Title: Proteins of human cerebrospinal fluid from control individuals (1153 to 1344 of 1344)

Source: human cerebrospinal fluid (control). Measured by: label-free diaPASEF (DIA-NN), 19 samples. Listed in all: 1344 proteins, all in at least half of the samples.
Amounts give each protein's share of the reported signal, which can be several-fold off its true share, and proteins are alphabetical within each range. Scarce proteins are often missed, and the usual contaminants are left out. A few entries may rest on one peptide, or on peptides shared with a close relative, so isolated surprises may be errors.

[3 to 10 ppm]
{"Gene name": "ACE", "Protein": "Angiotensin-converting enzyme"}
{"Gene name": "ACTN4", "Protein": "Alpha-actinin-4"}
{"Gene name": "ACYP2", "Protein": "Acylphosphatase-2"}
{"Gene name": "ADAM17", "Protein": "Disintegrin and metalloproteinase domain-containing protein 17"}
{"Gene name": "ADAMTS1", "Protein": "A disintegrin and metalloproteinase with thrombospondin motifs 1"}
{"Gene name": "ADGRB3", "Protein": "Adhesion G protein-coupled receptor B3"}
{"Gene name": "AKR1B1", "Protein": "Aldo-keto reductase family 1 member B1"}
{"Gene name": "APMAP", "Protein": "Adipocyte plasma membrane-associated protein"}
{"Gene name": "ATRNL1", "Protein": "Attractin-like protein 1"}
{"Gene name": "BST1", "Protein": "ADP-ribosyl cyclase/cyclic ADP-ribose hydrolase 2"}
{"Gene name": "C1QL3", "Protein": "Complement C1q-like protein 3"}
{"Gene name": "CD177", "Protein": "CD177 antigen"}
{"Gene name": "CD81", "Protein": "CD81 antigen"}
{"Gene name": "CHST1", "Protein": "Carbohydrate sulfotransferase 1"}
{"Gene name": "CKB", "Protein": "Creatine kinase B-type"}
{"Gene name": "CLIC1", "Protein": "Chloride intracellular channel protein 1"}
{"Gene name": "CLUL1", "Protein": "Clusterin-like protein 1"}
{"Gene name": "CNPY2", "Protein": "Protein canopy homolog 2"}
{"Gene name": "CNPY3", "Protein": "Protein canopy homolog 3"}
{"Gene name": "COL5A2", "Protein": "Collagen alpha-2(V) chain"}
{"Gene name": "CPXM2", "Protein": "Inactive carboxypeptidase-like protein X2"}
{"Gene name": "CRYM", "Protein": "Ketimine reductase mu-crystallin"}
{"Gene name": "CST1", "Protein": "Cystatin-SN"}
{"Gene name": "DCBLD2", "Protein": "Discoidin, CUB and LCCL domain-containing protein 2"}
{"Gene name": "DDB1", "Protein": "DNA damage-binding protein 1"}
{"Gene name": "DISP3", "Protein": "Protein dispatched homolog 3"}
{"Gene name": "DLST", "Protein": "Dihydrolipoyllysine-residue succinyltransferase component of 2-oxoglutarate dehydrogenase complex, mitochondrial"}
{"Gene name": "DRAXIN", "Protein": "Draxin"}
{"Gene name": "DSTN", "Protein": "Destrin"}
{"Gene name": "EDA2R", "Protein": "Tumor necrosis factor receptor superfamily member 27"}
{"Gene name": "EGFLAM", "Protein": "Pikachurin"}
{"Gene name": "F13A1", "Protein": "Coagulation factor XIII A chain"}
{"Gene name": "F7", "Protein": "Coagulation factor VII"}
{"Gene name": "FABP3", "Protein": "Fatty acid-binding protein, heart"}
{"Gene name": "FAM3A", "Protein": "Protein FAM3A"}
{"Gene name": "FAT1", "Protein": "Protocadherin Fat 1"}
{"Gene name": "FCN3", "Protein": "Ficolin-3"}
{"Gene name": "FREM2", "Protein": "FRAS1-related extracellular matrix protein 2"}
{"Gene name": "FTL", "Protein": "Ferritin light chain"}
{"Gene name": "FZD7", "Protein": "Frizzled-7"}
{"Gene name": "GABARAPL2", "Protein": "Gamma-aminobutyric acid receptor-associated protein-like 2"}
{"Gene name": "GALNT16", "Protein": "Polypeptide N-acetylgalactosaminyltransferase 16"}
{"Gene name": "GFRA1", "Protein": "GDNF family receptor alpha-1"}
{"Gene name": "GNB1", "Protein": "Guanine nucleotide-binding protein G(I)/G(S)/G(T) subunit beta-1"}
{"Gene name": "GPC4", "Protein": "Glypican-4"}
{"Gene name": "GSR", "Protein": "Glutathione reductase, mitochondrial"}
{"Gene name": "HAGH", "Protein": "Hydroxyacylglutathione hydrolase, mitochondrial"}
{"Gene name": "HDHD2", "Protein": "Haloacid dehalogenase-like hydrolase domain-containing protein 2"}
{"Gene name": "HLA-B", "Protein": "HLA class I histocompatibility antigen, B alpha chain"}
{"Gene name": "HLA-DRA", "Protein": "HLA class II histocompatibility antigen, DR alpha chain"}
{"Gene name": "HMCN1", "Protein": "Hemicentin-1"}
{"Gene name": "HPRT1", "Protein": "Hypoxanthine-guanine phosphoribosyltransferase"}
{"Gene name": "ICAM1", "Protein": "Intercellular adhesion molecule 1"}
{"Gene name": "IGF1", "Protein": "Insulin-like growth factor 1"}
{"Gene name": "IGHV3-21", "Protein": "Immunoglobulin heavy variable 3-21"}
{"Gene name": "IGHV6-1", "Protein": "Immunoglobulin heavy variable 6-1"}
{"Gene name": "IGKV1D-16", "Protein": "Immunoglobulin kappa variable 1D-16"}
{"Gene name": "IGKV2-30", "Protein": "Immunoglobulin kappa variable 2-30"}
{"Gene name": "IGKV2-40", "Protein": "Immunoglobulin kappa variable 2-40"}
{"Gene name": "ITGB1", "Protein": "Integrin beta-1"}
{"Gene name": "KIAA1549L", "Protein": "UPF0606 protein KIAA1549L"}
{"Gene name": "LDLR", "Protein": "Low-density lipoprotein receptor"}
{"Gene name": "LRFN2", "Protein": "Leucine-rich repeat and fibronectin type-III domain-containing protein 2"}
{"Gene name": "LRIG2", "Protein": "Leucine-rich repeats and immunoglobulin-like domains protein 2"}
{"Gene name": "LTA4H", "Protein": "Leukotriene A-4 hydrolase"}
{"Gene name": "MAMDC2", "Protein": "MAM domain-containing protein 2"}
{"Gene name": "MAN1A2", "Protein": "Mannosyl-oligosaccharide 1,2-alpha-mannosidase IB"}
{"Gene name": "MARCKSL1", "Protein": "MARCKS-related protein"}
{"Gene name": "MDH2", "Protein": "Malate dehydrogenase, mitochondrial"}
{"Gene name": "MENT", "Protein": "Protein MENT"}
{"Gene name": "MET", "Protein": "Hepatocyte growth factor receptor"}
{"Gene name": "MFRP", "Protein": "Membrane frizzled-related protein"}
{"Gene name": "MMP15", "Protein": "Matrix metalloproteinase-15"}
{"Gene name": "NECTIN3", "Protein": "Nectin-3"}
{"Gene name": "NPTN", "Protein": "Neuroplastin"}
{"Gene name": "NRN1L", "Protein": "Neuritin-like protein"}
{"Gene name": "NXPH4", "Protein": "Neurexophilin-4"}
{"Gene name": "OLFML1", "Protein": "Olfactomedin-like protein 1"}
{"Gene name": "OSCAR", "Protein": "Osteoclast-associated immunoglobulin-like receptor"}
{"Gene name": "PAPPA2", "Protein": "Pappalysin-2"}
{"Gene name": "PCDHGC3", "Protein": "Protocadherin gamma-C3"}
{"Gene name": "PLEKHB1", "Protein": "Pleckstrin homology domain-containing family B member 1"}
{"Gene name": "PON3", "Protein": "Serum paraoxonase/lactonase 3"}
{"Gene name": "PROZ", "Protein": "Vitamin K-dependent protein Z"}
{"Gene name": "PRSS23", "Protein": "Serine protease 23"}
{"Gene name": "PTTG1IP", "Protein": "Pituitary tumor-transforming gene 1 protein-interacting protein"}
{"Gene name": "RAB14", "Protein": "Ras-related protein Rab-14"}
{"Gene name": "RELT", "Protein": "Tumor necrosis factor receptor superfamily member 19L"}
{"Gene name": "SAA1", "Protein": "Serum amyloid A-1 protein"}
{"Gene name": "SBSPON", "Protein": "Somatomedin-B and thrombospondin type-1 domain-containing protein"}
{"Gene name": "SEL1L", "Protein": "Protein sel-1 homolog 1"}
{"Gene name": "SEMA3A", "Protein": "Semaphorin-3A"}
{"Gene name": "SEMA4D", "Protein": "Semaphorin-4D"}
{"Gene name": "SIL1", "Protein": "Nucleotide exchange factor SIL1"}
{"Gene name": "SLC12A2", "Protein": "Solute carrier family 12 member 2"}
{"Gene name": "SLC39A6", "Protein": "Zinc transporter ZIP6"}
{"Gene name": "SLC5A5", "Protein": "Sodium/iodide cotransporter"}
{"Gene name": "SLC6A1", "Protein": "Sodium- and chloride-dependent GABA transporter 1"}
{"Gene name": "SLC9A3R1", "Protein": ""}
{"Gene name": "SLITRK2", "Protein": "SLIT and NTRK-like protein 2"}
{"Gene name": "SNCG", "Protein": "Gamma-synuclein"}
{"Gene name": "SRGN", "Protein": "Serglycin"}
{"Gene name": "ST13", "Protein": "Hsc70-interacting protein"}
{"Gene name": "STX1B", "Protein": "Syntaxin-1B"}
{"Gene name": "SUMF2", "Protein": "Inactive C-alpha-formylglycine-generating enzyme 2"}
{"Gene name": "SUMO2", "Protein": "Small ubiquitin-related modifier 2"}
{"Gene name": "SYN1", "Protein": "Synapsin-1"}
{"Gene name": "TAGLN2", "Protein": "Transgelin-2"}
{"Gene name": "THSD4", "Protein": "Thrombospondin type-1 domain-containing protein 4"}
{"Gene name": "TMEM108", "Protein": "Transmembrane protein 108"}
{"Gene name": "TMEM25", "Protein": "Transmembrane protein 25"}
{"Gene name": "TMSB10", "Protein": "Thymosin beta-10"}
{"Gene name": "TNFRSF1B", "Protein": "Tumor necrosis factor receptor superfamily member 1B"}
{"Gene name": "TPM3", "Protein": "Tropomyosin alpha-3 chain"}
{"Gene name": "TPPP3", "Protein": "Tubulin polymerization-promoting protein family member 3"}
{"Gene name": "TRHDE", "Protein": "Thyrotropin-releasing hormone-degrading ectoenzyme"}
{"Gene name": "TUBA1B", "Protein": "Tubulin alpha-1B chain"}
{"Gene name": "TXNDC17", "Protein": "Thioredoxin domain-containing protein 17"}
{"Gene name": "UNC5D", "Protein": "Netrin receptor UNC5D"}
{"Gene name": "WBP2", "Protein": "WW domain-binding protein 2"}
{"Gene name": "YWHAQ", "Protein": "14-3-3 protein theta"}
{"Gene name": "ZFPL1", "Protein": "Zinc finger protein-like 1"}

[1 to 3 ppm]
{"Gene": "ADGRL2", "Protein": "Adhesion G protein-coupled receptor L2"}
{"Gene": "ARSG", "Protein": "Arylsulfatase G"}
{"Gene": "ATOX1", "Protein": "Copper transport protein ATOX1"}
{"Gene": "BMP6", "Protein": "Bone morphogenetic protein 6"}
{"Gene": "CALCA", "Protein": ""}
{"Gene": "CAMK2G", "Protein": "Calcium/calmodulin-dependent protein kinase type II subunit gamma"}
{"Gene": "CAT", "Protein": "Catalase"}
{"Gene": "CCN5", "Protein": "CCN family member 5"}
{"Gene": "CD300A", "Protein": "CMRF35-like molecule 8"}
{"Gene": "CDH23", "Protein": "Cadherin-23"}
{"Gene": "COL26A1", "Protein": "Collagen alpha-1(XXVI) chain"}
{"Gene": "CORO1A", "Protein": "Coronin-1A"}
{"Gene": "CSTB", "Protein": "Cystatin-B"}
{"Gene": "DDT", "Protein": "D-dopachrome decarboxylase"}
{"Gene": "DPP10", "Protein": "Inactive dipeptidyl peptidase 10"}
{"Gene": "DPP3", "Protein": "Dipeptidyl peptidase 3"}
{"Gene": "DPT", "Protein": "Dermatopontin"}
{"Gene": "EBI3", "Protein": "Interleukin-27 subunit beta"}
{"Gene": "EMC10", "Protein": "ER membrane protein complex subunit 10"}
{"Gene": "ENTPD6", "Protein": "Ectonucleoside triphosphate diphosphohydrolase 6"}
{"Gene": "ESD", "Protein": "S-formylglutathione hydrolase"}
{"Gene": "GBA", "Protein": ""}
{"Gene": "GDI2", "Protein": "Rab GDP dissociation inhibitor beta"}
{"Gene": "GLA", "Protein": "Alpha-galactosidase A"}
{"Gene": "H4C2", "Protein": ""}
{"Gene": "HSPA2", "Protein": "Heat shock-related 70 kDa protein 2"}
{"Gene": "HSPB1", "Protein": "Heat shock protein beta-1"}
{"Gene": "IGHV2-70D", "Protein": "Immunoglobulin heavy variable 2-70D"}
{"Gene": "ITM2C", "Protein": "Integral membrane protein 2C"}
{"Gene": "KCT2", "Protein": "Keratinocyte-associated transmembrane protein 2"}
{"Gene": "LAMP5", "Protein": "Lysosome-associated membrane glycoprotein 5"}
{"Gene": "LPA", "Protein": "Apolipoprotein(a)"}
{"Gene": "LRTM2", "Protein": "Leucine-rich repeat and transmembrane domain-containing protein 2"}
{"Gene": "MARCKS", "Protein": "Myristoylated alanine-rich C-kinase substrate"}
{"Gene": "MMP17", "Protein": "Matrix metalloproteinase-17"}
{"Gene": "NETO2", "Protein": "Neuropilin and tolloid-like protein 2"}
{"Gene": "NXPH3", "Protein": "Neurexophilin-3"}
{"Gene": "OLFML2B", "Protein": "Olfactomedin-like protein 2B"}
{"Gene": "PCDH12", "Protein": "Protocadherin-12"}
{"Gene": "PCSK1", "Protein": "Neuroendocrine convertase 1"}
{"Gene": "PDGFA", "Protein": "Platelet-derived growth factor subunit A"}
{"Gene": "PFN2", "Protein": "Profilin-2"}
{"Gene": "PODN", "Protein": "Podocan"}
{"Gene": "PON2", "Protein": "Serum paraoxonase/arylesterase 2"}
{"Gene": "POSTN", "Protein": "Periostin"}
{"Gene": "PTHLH", "Protein": "Parathyroid hormone-related protein"}
{"Gene": "PTK7", "Protein": "Inactive tyrosine-protein kinase 7"}
{"Gene": "PTPRT", "Protein": "Receptor-type tyrosine-protein phosphatase T"}
{"Gene": "RCN2", "Protein": "Reticulocalbin-2"}
{"Gene": "RHOA", "Protein": "Transforming protein RhoA"}
{"Gene": "ROR1", "Protein": "Inactive tyrosine-protein kinase transmembrane receptor ROR1"}
{"Gene": "RTN1", "Protein": "Reticulon-1"}
{"Gene": "SARAF", "Protein": "Store-operated calcium entry-associated regulatory factor"}
{"Gene": "SEMA4C", "Protein": "Semaphorin-4C"}
{"Gene": "SFTPD", "Protein": "Pulmonary surfactant-associated protein D"}
{"Gene": "SHH", "Protein": "Sonic hedgehog protein"}
{"Gene": "SLC39A12", "Protein": "Zinc transporter ZIP12"}
{"Gene": "SLIT2", "Protein": "Slit homolog 2 protein"}
{"Gene": "SMPDL3A", "Protein": "Cyclic GMP-AMP phosphodiesterase SMPDL3A"}
{"Gene": "ST6GAL1", "Protein": "Beta-galactoside alpha-2,6-sialyltransferase 1"}
{"Gene": "STMN1", "Protein": "Stathmin"}
{"Gene": "SYT7", "Protein": "Synaptotagmin-7"}
{"Gene": "TPD52", "Protein": "Tumor protein D52"}
{"Gene": "TRIL", "Protein": "TLR4 interactor with leucine rich repeats"}

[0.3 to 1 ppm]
{"Gene": "EMILIN3", "Name": "EMILIN-3"}
{"Gene": "IDH1", "Name": "Isocitrate dehydrogenase [NADP] cytoplasmic"}
{"Gene": "MAPK1IP1L", "Name": "MAPK-interacting and spindle-stabilizing protein-like"}
{"Gene": "UBA1", "Name": "Ubiquitin-like modifier-activating enzyme 1"}
{"Gene": "UFM1", "Name": "Ubiquitin-fold modifier 1"}
{"Gene": "VWA1", "Name": "von Willebrand factor A domain-containing protein 1"}